== Membrane-enriched proteome of wild-type mouse retina (rows 1–219 of 1095) ==

Whole retinas from wild-type control mice were extracted in high salt and then carbonate buffer to strip soluble and peripheral proteins. The remaining insoluble material was washed in urea and pelleted to give a membrane-enriched fraction. These animals are the controls for a model in which Chx10-driven Cre deletes caveolin-1, a scaffold protein of caveolae, only in the neural retina.

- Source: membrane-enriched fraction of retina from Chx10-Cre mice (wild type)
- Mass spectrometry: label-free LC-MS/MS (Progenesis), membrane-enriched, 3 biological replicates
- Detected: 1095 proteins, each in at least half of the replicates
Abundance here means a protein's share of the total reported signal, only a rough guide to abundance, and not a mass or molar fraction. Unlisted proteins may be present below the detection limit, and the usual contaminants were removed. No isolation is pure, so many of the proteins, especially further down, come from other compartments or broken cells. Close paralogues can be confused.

H4c1 (Histone H4): 75000 ppm, annotated in: nucleus and chromosome; Vdac1 (Non-selective voltage-gated ion channel VDAC1): 38000 ppm, annotated in: mitochondrion and cell membrane; Sag (S-arrestin): 38000 ppm, annotated in: cell projection and cilium; Atp1a3 (Sodium/potassium-transporting ATPase subunit alpha-3): 36000 ppm, annotated in: cell membrane; Atp5f1a (ATP synthase F(1) complex subunit alpha, mitochondrial): 32000 ppm, annotated in: mitochondrion and cell membrane; Rho (Rhodopsin): 21000 ppm, annotated in: membrane and cell projection; Eno1 (Alpha-enolase): 21000 ppm, annotated in: cytoplasm and cell membrane; Slc25a4 (ADP/ATP translocase 1): 17000 ppm, annotated in: mitochondrion and membrane; Gnat1 (Guanine nucleotide-binding protein G(t) subunit alpha-1): 17000 ppm, annotated in: cell projection and cilium; Slc25a3 (Solute carrier family 25 member 3): 14000 ppm, annotated in: mitochondrion; Vdac2 (Non-selective voltage-gated ion channel VDAC2): 14000 ppm, annotated in: mitochondrion and membrane; Hist1h2aa (MGI Symbol): 13000 ppm; Cltc (MGI Symbol): 12000 ppm; Tubb5 (Tubulin beta-5 chain): 12000 ppm, annotated in: cytoplasm and cytoskeleton; Atp1a1 (Sodium/potassium-transporting ATPase subunit alpha-1): 10000 ppm, annotated in: cell membrane and basolateral cell membrane; Vim (Vimentin): 10000 ppm, annotated in: cytoplasm and cytoskeleton; Dync1h1 (Cytoplasmic dynein 1 heavy chain 1): 9700 ppm, annotated in: cytoplasm and cytoskeleton; Nsf (MGI Symbol): 9200 ppm; Mtco2 (Cytochrome c oxidase subunit 2): 8300 ppm, annotated in: mitochondrion.
Gnb1 (Guanine nucleotide-binding protein G(I)/G(S)/G(T) subunit beta-1): 8300 ppm; Stxbp1 (Syntaxin-binding protein 1): 8200 ppm, annotated in: cytoplasm and cytosol; Slc1a3 (Excitatory amino acid transporter 1): 8000 ppm, annotated in: cell membrane; Syt1 (Synaptotagmin-1): 7800 ppm, annotated in: cytoplasmic vesicle and secretory vesicle membrane; Rom1 (Rod outer segment membrane protein 1): 7600 ppm, annotated in: photoreceptor inner segment membrane and photoreceptor outer segment membrane; Prph2 (Peripherin-2): 7400 ppm, annotated in: membrane and cell projection; Hsp90aa1 (Heat shock protein HSP 90-alpha): 7300 ppm, annotated in: nucleus and cytoplasm; Slc12a5 (MGI Symbol): 7100 ppm; Slc25a5 (ADP/ATP translocase 2): 7000 ppm, annotated in: mitochondrion and membrane; Rlbp1 (Retinaldehyde-binding protein 1): 6900 ppm, annotated in: cytoplasm; Macroh2a1 (Core histone macro-H2A.1): 6700 ppm, annotated in: nucleus and chromosome; Atp1b2 (Sodium/potassium-transporting ATPase subunit beta-2): 6600 ppm, annotated in: cell membrane; Slc25a12 (Electrogenic aspartate/glutamate antiporter SLC25A12, mitochondrial): 6400 ppm, annotated in: mitochondrion; Canx (Calnexin): 6000 ppm, annotated in: endoplasmic reticulum and mitochondrion; Rbp3 (MGI Symbol): 6000 ppm; Rtn4 (Reticulon-4): 5800 ppm, annotated in: endoplasmic reticulum and cell membrane; Rab3a (Ras-related protein Rab-3A): 5800 ppm, annotated in: cytoplasm and cytosol; Gnao1 (Guanine nucleotide-binding protein G(o) subunit alpha): 5600 ppm, annotated in: cell membrane and membrane; Sptbn1 (Spectrin beta chain, non-erythrocytic 1): 5300 ppm, annotated in: cytoplasm and cytoskeleton.
Atp1b1 (Sodium/potassium-transporting ATPase subunit beta-1): 4900 ppm, annotated in: cell membrane and apical cell membrane; Actg1 (Actin, cytoplasmic 2): 4900 ppm, annotated in: cytoplasm and cytoskeleton; Atp5mg (ATP synthase F(0) complex subunit g, mitochondrial): 4800 ppm, annotated in: mitochondrion; Tuba1a (Tubulin alpha-1A chain): 4700 ppm, annotated in: cytoplasm and cytoskeleton; Atp5f1b (ATP synthase F(1) complex catalytic subunit beta, mitochondrial): 4500 ppm, annotated in: mitochondrion; Cox4i1 (Cytochrome c oxidase subunit 4 isoform 1, mitochondrial): 4300 ppm, annotated in: mitochondrion; Uqcrc2 (Cytochrome b-c1 complex subunit 2, mitochondrial): 4300 ppm, annotated in: mitochondrion; Slc25a11 (Mitochondrial 2-oxoglutarate/malate carrier protein): 4300 ppm, annotated in: mitochondrion; Lmnb1 (Lamin-B1): 4000 ppm, annotated in: nucleus; Syp (MGI Symbol): 4000 ppm; Hnrnpk (Heterogeneous nuclear ribonucleoprotein K): 3900 ppm, annotated in: cytoplasm and nucleus; H2bc4 (Histone H2B type 1-C/E/G): 3900 ppm, annotated in: nucleus and chromosome; Atp5pd (ATP synthase peripheral stalk subunit d, mitochondrial): 3900 ppm, annotated in: mitochondrion; Vdac3 (Non-selective voltage-gated ion channel VDAC3): 3700 ppm, annotated in: mitochondrion and membrane; Stx1b (Syntaxin-1B): 3700 ppm, annotated in: membrane; Ckb (Creatine kinase B-type): 3600 ppm, annotated in: cytoplasm and cytosol; Hnrnpu (Heterogeneous nuclear ribonucleoprotein U): 3500 ppm, annotated in: nucleus and chromosome; Bsg (Basigin): 3500 ppm, annotated in: cell membrane and photoreceptor inner segment; Rdh12 (Retinol dehydrogenase 12): 3500 ppm.
Atp6v0a1 (V-type proton ATPase 116 kDa subunit a 1): 3500 ppm, annotated in: cytoplasmic vesicle and clathrin-coated vesicle membrane; Cyc1 (Cytochrome c1, heme protein, mitochondrial): 3400 ppm, annotated in: mitochondrion; Cadm2 (Cell adhesion molecule 2): 3200 ppm, annotated in: cell membrane and synapse; Rps27a-ps2 (MGI Symbol): 3000 ppm; Cadm1 (Cell adhesion molecule 1): 3000 ppm, annotated in: cell membrane and synaptic cell membrane; Cisd1 (CDGSH iron-sulfur domain-containing protein 1): 2900 ppm, annotated in: mitochondrion; Atp2b1 (Plasma membrane calcium-transporting ATPase 1): 2800 ppm, annotated in: cell membrane and basolateral cell membrane; Slc25a22 (Mitochondrial glutamate carrier 1): 2800 ppm, annotated in: mitochondrion; Slc2a1 (Solute carrier family 2, facilitated glucose transporter member 1): 2700 ppm, annotated in: cell membrane and photoreceptor inner segment; Abca4 (Retinal-specific phospholipid-transporting ATPase ABCA4): 2700 ppm, annotated in: membrane and endoplasmic reticulum; Gucy2e (Retinal guanylyl cyclase 1): 2700 ppm, annotated in: photoreceptor outer segment membrane and endoplasmic reticulum; Matr3 (MGI Symbol): 2600 ppm; Agpat3 (1-acyl-sn-glycerol-3-phosphate acyltransferase gamma): 2600 ppm, annotated in: endoplasmic reticulum and nucleus; Stx3 (MGI Symbol): 2600 ppm; Snap25 (Synaptosomal-associated protein 25): 2500 ppm, annotated in: cytoplasm and perinuclear region; Slc6a1 (Sodium- and chloride-dependent GABA transporter 1): 2400 ppm, annotated in: cell membrane and presynapse; Tubb4a (Tubulin beta-4A chain): 2400 ppm, annotated in: cytoplasm and cytoskeleton; Uqcrc1 (Cytochrome b-c1 complex subunit 1, mitochondrial): 2300 ppm, annotated in: mitochondrion; Eef1a1 (Elongation factor 1-alpha 1): 2300 ppm, annotated in: cytoplasm and nucleus.
Dhx9 (MGI Symbol): 2300 ppm; Atp1b3 (Sodium/potassium-transporting ATPase subunit beta-3): 2300 ppm, annotated in: apical cell membrane and basolateral cell membrane; Cox7a2 (Cytochrome c oxidase subunit 7A2, mitochondrial): 2300 ppm, annotated in: mitochondrion; Grk1 (MGI Symbol): 2300 ppm; Gpm6a (Neuronal membrane glycoprotein M6-a): 2300 ppm, annotated in: cell membrane and cell projection; Acta1 (Actin, alpha skeletal muscle): 2300 ppm, annotated in: cytoplasm and cytoskeleton; Uba1 (Ubiquitin-like modifier-activating enzyme 1): 2300 ppm, annotated in: cytoplasm and mitochondrion; Vamp2 (Vesicle-associated membrane protein 2): 2200 ppm, annotated in: cytoplasmic vesicle and secretory vesicle; Pfkl (ATP-dependent 6-phosphofructokinase, liver type): 2200 ppm, annotated in: cytoplasm; Sv2a (Synaptic vesicle glycoprotein 2A): 2100 ppm, annotated in: presynapse and cytoplasmic vesicle; Rpl4 (Large ribosomal subunit protein uL4): 2100 ppm, annotated in: cytoplasm; Immt (MICOS complex subunit Mic60): 2000 ppm, annotated in: mitochondrion; Atp5pb (ATP synthase peripheral stalk subunit b, mitochondrial): 2000 ppm, annotated in: mitochondrion; Hk1 (Hexokinase-1): 2000 ppm, annotated in: mitochondrion and cytoplasm; Cadps (MGI Symbol): 1900 ppm; Atp5me (ATP synthase F(0) complex subunit e, mitochondrial): 1900 ppm, annotated in: mitochondrion; Atp5j2 (MGI Symbol): 1800 ppm; Rtn3 (Reticulon-3): 1800 ppm, annotated in: endoplasmic reticulum and Golgi; Tubb3 (Tubulin beta-3 chain): 1800 ppm, annotated in: cytoplasm and cytoskeleton.
Tuba4a (MGI Symbol): 1800 ppm; Ddx5 (MGI Symbol): 1800 ppm; Cand1 (Cullin-associated NEDD8-dissociated protein 1): 1800 ppm, annotated in: cytoplasm and nucleus; Hsp90ab1 (Heat shock protein HSP 90-beta): 1800 ppm, annotated in: cytoplasm and melanosome; Acsl6 (Long-chain-fatty-acid--CoA ligase 6): 1700 ppm, annotated in: mitochondrion and peroxisome; Glul (Glutamine synthetase): 1700 ppm, annotated in: cytoplasm and cytosol; Pgk1 (Phosphoglycerate kinase 1): 1700 ppm, annotated in: cytoplasm and cytosol; Rpl18 (Large ribosomal subunit protein eL18): 1700 ppm, annotated in: cytoplasm and cytosol; Ldha (L-lactate dehydrogenase A chain): 1600 ppm, annotated in: cytoplasm; Pdc (MGI Symbol): 1600 ppm; Atp2a2 (Sarcoplasmic/endoplasmic reticulum calcium ATPase 2): 1600 ppm, annotated in: endoplasmic reticulum and sarcoplasmic reticulum membrane; Spna2 (MGI Symbol): 1600 ppm; Sfxn3 (Sideroflexin-3): 1600 ppm, annotated in: mitochondrion; Rps3 (Small ribosomal subunit protein uS3): 1600 ppm, annotated in: cytoplasm and nucleus; Slc3a2 (Amino acid transporter heavy chain SLC3A2): 1600 ppm, annotated in: apical cell membrane and cell membrane; Hnrnpm (MGI Symbol): 1600 ppm; Tubb4b (Tubulin beta-4B chain): 1500 ppm, annotated in: cytoplasm and cytoskeleton; Hacd3 (Very-long-chain (3R)-3-hydroxyacyl-CoA dehydratase 3): 1500 ppm, annotated in: endoplasmic reticulum; Sv2b (Synaptic vesicle glycoprotein 2B): 1500 ppm, annotated in: cytoplasmic vesicle and secretory vesicle.
Ndufa13 (NADH dehydrogenase [ubiquinone] 1 alpha subcomplex subunit 13): 1500 ppm, annotated in: mitochondrion and nucleus; Pde6a (MGI Symbol): 1500 ppm; Cnga1 (Cyclic nucleotide-gated channel alpha-1): 1500 ppm, annotated in: cell membrane; Myo5a (Unconventional myosin-Va): 1400 ppm; Phb2 (Prohibitin-2): 1400 ppm, annotated in: mitochondrion and cytoplasm; Pde6b (Rod cGMP-specific 3',5'-cyclic phosphodiesterase subunit beta): 1400 ppm, annotated in: membrane and cell projection; Atp5c1 (MGI Symbol): 1400 ppm; Hspa8 (Heat shock cognate 71 kDa protein): 1400 ppm, annotated in: cytoplasm and melanosome; Atp5mk (ATP synthase F(0) complex subunit k, mitochondrial): 1400 ppm, annotated in: mitochondrion; Ddx39b (Spliceosome RNA helicase Ddx39b): 1400 ppm, annotated in: nucleus and cytoplasm; Ndufa4 (MGI Symbol): 1400 ppm; Atp6v1a (V-type proton ATPase catalytic subunit A): 1400 ppm, annotated in: cytoplasm and cytosol; Atp6v0d1 (V-type proton ATPase subunit d 1): 1300 ppm, annotated in: membrane and lysosome; Slc32a1 (Vesicular inhibitory amino acid transporter): 1300 ppm, annotated in: cytoplasmic vesicle membrane and presynapse; Ctbp2 (C-terminal-binding protein 2): 1300 ppm, annotated in: nucleus and synapse; Ndufb10 (NADH dehydrogenase [ubiquinone] 1 beta subcomplex subunit 10): 1300 ppm, annotated in: mitochondrion; Rplp0 (Large ribosomal subunit protein uL10): 1300 ppm, annotated in: nucleus and cytoplasm; Samm50 (Sorting and assembly machinery component 50 homolog): 1300 ppm, annotated in: mitochondrion and cytoplasm; Hnrnpl (Heterogeneous nuclear ribonucleoprotein L): 1300 ppm, annotated in: nucleus and nucleoplasm.
Ppp2r1a (Serine/threonine-protein phosphatase 2A 65 kDa regulatory subunit A alpha isoform): 1300 ppm, annotated in: cytoplasm and nucleus; Uqcr10 (Cytochrome b-c1 complex subunit 9): 1200 ppm, annotated in: mitochondrion; Idh3a (Isocitrate dehydrogenase [NAD] subunit alpha, mitochondrial): 1200 ppm, annotated in: mitochondrion; Atp6v1h (V-type proton ATPase subunit H): 1200 ppm, annotated in: cytoplasmic vesicle and clathrin-coated vesicle membrane; Atp5po (ATP synthase peripheral stalk subunit OSCP, mitochondrial): 1200 ppm, annotated in: mitochondrion; Rab14 (Ras-related protein Rab-14): 1200 ppm, annotated in: recycling endosome and early endosome membrane; Rpl7 (Large ribosomal subunit protein uL30): 1200 ppm, annotated in: cytoplasm; Tubb2a (Tubulin beta-2A chain): 1200 ppm, annotated in: cytoplasm and cytoskeleton; Ndufa9 (MGI Symbol): 1200 ppm; Rpn2 (MGI Symbol): 1200 ppm; Slc16a1 (Monocarboxylate transporter 1): 1200 ppm, annotated in: cell membrane and basolateral cell membrane; Dnajc5 (DnaJ homolog subfamily C member 5): 1100 ppm, annotated in: cytoplasm and cytosol; Pkm (Pyruvate kinase PKM): 1100 ppm, annotated in: cytoplasm and nucleus; Pgam1 (Phosphoglycerate mutase 1): 1100 ppm; Hbb-b1 (MGI Symbol): 1100 ppm; Fam169a (Soluble lamin-associated protein of 75 kDa): 1100 ppm, annotated in: nucleus; Mtch2 (Mitochondrial carrier homolog 2): 1100 ppm, annotated in: mitochondrion; Dnm3 (Dynamin-3): 1100 ppm, annotated in: cytoplasm and cytoskeleton; Idh3g (Isocitrate dehydrogenase [NAD] subunit gamma 1, mitochondrial): 1100 ppm, annotated in: mitochondrion.
Rps8 (Small ribosomal subunit protein eS8): 1100 ppm, annotated in: cytoplasm and membrane; Rab7a (Ras-related protein Rab-7a): 1100 ppm, annotated in: cytoplasmic vesicle and phagosome membrane; Hk2 (Hexokinase-2): 1100 ppm, annotated in: mitochondrion and cytoplasm; Atp6v1b2 (V-type proton ATPase subunit B, brain isoform): 1100 ppm, annotated in: apical cell membrane and melanosome; Sucla2 (Succinate--CoA ligase [ADP-forming] subunit beta, mitochondrial): 1000 ppm, annotated in: mitochondrion; Thy1 (Thy-1 membrane glycoprotein): 1000 ppm, annotated in: cell membrane; Rpl13 (Large ribosomal subunit protein eL13): 1000 ppm, annotated in: cytoplasm; Atp2b2 (Plasma membrane calcium-transporting ATPase 2): 1000 ppm, annotated in: cell membrane and apical cell membrane; Aldoa (Fructose-bisphosphate aldolase A): 1000 ppm, annotated in: cytoplasm and myofibril; Ndufc2 (NADH dehydrogenase [ubiquinone] 1 subunit C2): 1000 ppm, annotated in: mitochondrion; Pfkp (MGI Symbol): 1000 ppm; Cds2 (Phosphatidate cytidylyltransferase 2): 980 ppm, annotated in: endoplasmic reticulum; Macroh2a2 (Core histone macro-H2A.2): 980 ppm, annotated in: nucleus and chromosome; Cyb5b (Cytochrome b5 type B): 960 ppm, annotated in: mitochondrion; Rhot2 (Mitochondrial Rho GTPase 2): 960 ppm, annotated in: mitochondrion; Abca8a (MGI Symbol): 950 ppm; Tardbp (TAR DNA-binding protein 43): 950 ppm, annotated in: nucleus and cytoplasm; Atp6v1c1 (V-type proton ATPase subunit C 1): 940 ppm, annotated in: cytoplasmic vesicle and secretory vesicle; Ndufb6 (NADH dehydrogenase [ubiquinone] 1 beta subcomplex subunit 6): 930 ppm, annotated in: mitochondrion.
Pcbp1 (Poly(rC)-binding protein 1): 920 ppm, annotated in: nucleus and cytoplasm; Slc6a9 (Sodium- and chloride-dependent glycine transporter 1): 910 ppm, annotated in: cell membrane; Ndufb5 (NADH dehydrogenase [ubiquinone] 1 beta subcomplex subunit 5, mitochondrial): 910 ppm, annotated in: mitochondrion; Nptn (Neuroplastin): 910 ppm, annotated in: cell membrane and postsynaptic density; H1-3 (Histone H1.3): 900 ppm, annotated in: nucleus and chromosome; Ndufb7 (NADH dehydrogenase [ubiquinone] 1 beta subcomplex subunit 7): 900 ppm, annotated in: mitochondrion; Trim28 (Transcription intermediary factor 1-beta): 880 ppm, annotated in: nucleus; Gfap (Glial fibrillary acidic protein): 880 ppm, annotated in: cytoplasm; Ndufa10 (NADH dehydrogenase [ubiquinone] 1 alpha subcomplex subunit 10, mitochondrial): 880 ppm, annotated in: mitochondrion; Eno2 (Gamma-enolase): 870 ppm, annotated in: cytoplasm and cell membrane; Sfxn5 (Sideroflexin-5): 860 ppm, annotated in: mitochondrion; Idh3b (MGI Symbol): 850 ppm; C2cd2l (Phospholipid transfer protein C2CD2L): 850 ppm, annotated in: endoplasmic reticulum and cell membrane; Mtatp8 (ATP synthase F(0) complex subunit 8): 850 ppm, annotated in: mitochondrion; Rps4x (Small ribosomal subunit protein eS4): 850 ppm, annotated in: cytoplasm and nucleus; Rpl3 (Large ribosomal subunit protein uL3): 850 ppm, annotated in: nucleus and nucleolus; Cct3 (T-complex protein 1 subunit gamma): 850 ppm, annotated in: cytoplasm; Sfxn1 (Sideroflexin-1): 840 ppm, annotated in: mitochondrion; Rps6-ps1 (MGI Symbol): 840 ppm.
Ywhaz (14-3-3 protein zeta/delta): 830 ppm, annotated in: cytoplasm and melanosome; Snap91 (MGI Symbol): 820 ppm; Rpl6 (Large ribosomal subunit protein eL6): 820 ppm, annotated in: cytoplasm and cytosol; Rps9 (Small ribosomal subunit protein uS4): 810 ppm, annotated in: cytoplasm and nucleus; Pcbp3 (Poly(rC)-binding protein 3): 810 ppm, annotated in: cytoplasm; Hspa12a (Heat shock 70 kDa protein 12A): 810 ppm, annotated in: cytoplasm and nucleus; Ckap4 (Cytoskeleton-associated protein 4): 810 ppm, annotated in: endoplasmic reticulum and cell membrane; Ap2m1 (AP-2 complex subunit mu): 800 ppm, annotated in: cell membrane and membrane; Ilf2 (Interleukin enhancer-binding factor 2): 800 ppm, annotated in: nucleus and nucleolus; Ca14 (Carbonic anhydrase 14): 790 ppm, annotated in: membrane; Arf3 (ADP-ribosylation factor 3): 790 ppm, annotated in: Golgi and cytoplasm; Acly (MGI Symbol): 790 ppm; Pcbp2 (Poly(rC)-binding protein 2): 780 ppm, annotated in: nucleus and cytoplasm; Rpl23 (Large ribosomal subunit protein uL14): 770 ppm, annotated in: cytoplasm; Gnaz (Guanine nucleotide-binding protein G(z) subunit alpha): 770 ppm, annotated in: membrane; Ap2a2 (AP-2 complex subunit alpha-2): 770 ppm, annotated in: cell membrane and membrane; Rps18 (Small ribosomal subunit protein uS13): 760 ppm, annotated in: cytoplasm; Tomm70a (MGI Symbol): 760 ppm; Dpysl2 (Dihydropyrimidinase-related protein 2): 750 ppm, annotated in: cytoplasm and cytosol.
Map1b (Microtubule-associated protein 1B): 750 ppm, annotated in: cytoplasm and cytoskeleton; Rac1 (Ras-related C3 botulinum toxin substrate 1): 750 ppm, annotated in: cell membrane and melanosome; Cse1l (Exportin-2): 740 ppm, annotated in: cytoplasm and nucleus; Rps5 (Small ribosomal subunit protein uS7): 730 ppm, annotated in: cytoplasm and nucleus; Camk2d (Calcium/calmodulin-dependent protein kinase type II subunit delta): 730 ppm, annotated in: cell membrane and sarcolemma; Cct2 (T-complex protein 1 subunit beta): 730 ppm, annotated in: cytoplasm; Hsd17b12 (Very-long-chain 3-oxoacyl-CoA reductase): 720 ppm, annotated in: endoplasmic reticulum; Rpn1 (Dolichyl-diphosphooligosaccharide--protein glycosyltransferase subunit 1): 710 ppm, annotated in: endoplasmic reticulum; Pgrmc1 (Membrane-associated progesterone receptor component 1): 710 ppm, annotated in: microsome membrane and endoplasmic reticulum; Synpr (Synaptoporin): 710 ppm, annotated in: cytoplasmic vesicle and secretory vesicle.

Values are each protein's share of total intensity, not absolute amounts. Rod photoreceptor proteins rank high, including rhodopsin, S-arrestin, rod transducin alpha, peripherin-2 and Rom1, as do several Na+/K+-ATPase subunits and mitochondrial membrane proteins such as the channel VDAC1 and the ADP/ATP translocases. Müller glia are represented by retinaldehyde-binding protein 1, the glutamate transporter Slc1a3 and vimentin. Histones and mitochondrial proteins sit near the top because chromatin and organelle membranes stay in the insoluble pellet along with the plasma membrane, so this is not a pure plasma-membrane preparation.